## Xenopus laevis atp5f1a.L, ATP synthase subunit alpha

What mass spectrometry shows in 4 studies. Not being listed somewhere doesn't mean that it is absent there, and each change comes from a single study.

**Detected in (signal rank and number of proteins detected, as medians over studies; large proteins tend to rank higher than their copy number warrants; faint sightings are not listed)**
- animal cap blastomeres | rank 24 of 740 (1 study)
- blastomeres | rank 12 of 100 (1 study)
- oocytes | rank 99 of 5100 (1 study)
- D11 blastomere | rank 66 of 430 (1 study)

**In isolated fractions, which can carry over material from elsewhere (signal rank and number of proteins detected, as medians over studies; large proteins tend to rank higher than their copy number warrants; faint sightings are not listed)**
- D11 blastomere, aspirated subcellular portion | rank 11 of 1200 (1 study)